Methyltransferase type 11 domain-containing protein (A0A8Q3SIA8), Homo sapiens

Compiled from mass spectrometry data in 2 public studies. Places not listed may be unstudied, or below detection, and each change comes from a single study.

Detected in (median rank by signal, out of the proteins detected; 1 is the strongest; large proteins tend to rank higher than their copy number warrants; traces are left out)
  gingival fibroblasts (Homo sapiens with Human alphaherpesvirus 1) [rank 1200 of 5200 (1 study)]

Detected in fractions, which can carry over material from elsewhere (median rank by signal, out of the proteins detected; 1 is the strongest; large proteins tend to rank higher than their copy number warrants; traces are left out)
  lung, extracellular vesicles [rank 46 of 1800 (1 study)]

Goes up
  HSV-1 infection 36 h vs 0 h [human gingival fibroblasts cultured in vitro]: 1.6x (n=3)
  HSV-1 infection 48 h vs 0 h [human gingival fibroblasts cultured in vitro]: 1.6x (n=3)
  HSV-1 infection 72 h vs 0 h [human gingival fibroblasts cultured in vitro]: 1.6x (n=3)